Cavia porcellus Txn, Thioredoxin

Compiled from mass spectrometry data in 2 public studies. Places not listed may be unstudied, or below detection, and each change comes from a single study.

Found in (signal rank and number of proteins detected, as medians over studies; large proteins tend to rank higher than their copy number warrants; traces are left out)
* retina; no. 1100 of 6600 (1 study)
* choroid; no. 1100 of 6700 (1 study)
* sclera; no. 1100 of 6100 (1 study)
* cochlea; no. 620 of 1300 (1 study)